Zea mays HSP70, Heat shock 70 kDa protein

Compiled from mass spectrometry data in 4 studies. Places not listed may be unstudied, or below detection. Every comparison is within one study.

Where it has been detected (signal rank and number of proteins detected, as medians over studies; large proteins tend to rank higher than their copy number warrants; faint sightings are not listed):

• embryo | #120 of 1700 (1 study)
• callus | #200 of 1400 (1 study)
• leaf | #320 of 1200 (1 study)
• root (Zea mays with Herbaspirillum seropedicae) | #300 of 1000 (1 study)

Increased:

• PEG osmotic stress vs control in tolerant line — leaves of popcorn maize seedlings of the osmotic-tolerant inbred line 1824-2 — quantified only in Tolerant PEG (n=3)

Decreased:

• PEG osmotic stress vs control in sensitive line — roots of popcorn maize seedlings of the osmotic-sensitive inbred line 1877-3 — quantified only in Sensitive control (n=3)